Oryza sativa Os08g0116500 Os08g0116500 protein

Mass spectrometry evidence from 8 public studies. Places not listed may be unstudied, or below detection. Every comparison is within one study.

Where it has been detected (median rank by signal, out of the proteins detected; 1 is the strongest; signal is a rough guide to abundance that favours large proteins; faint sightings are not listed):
  seed | no. 340 of 6000 (1 study)
  seedling | no. 460 of 4200 (1 study)
  shoot (Oryza sativa with Rhizoctonia solani) | no. 660 of 4300 (1 study)
  cultured cells | no. 460 of 1900 (1 study)
  leaf | no. 1000 of 7700 (4 studies, 110 to 5800)
  shoot | no. 780 of 4300 (1 study)

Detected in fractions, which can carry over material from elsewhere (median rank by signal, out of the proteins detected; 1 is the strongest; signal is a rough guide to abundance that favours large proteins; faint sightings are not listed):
  mature grain, starch granules | no. 120 of 1200 (1 study)
  shoot, extracellular vesicles | no. 540 of 3900 (1 study)
  shoot, extracellular vesicles (Oryza sativa with Rhizoctonia solani) | no. 630 of 3300 (1 study)

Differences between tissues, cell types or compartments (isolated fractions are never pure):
  Oryza sativa; seed vs leaf: 7.3x higher (n=3)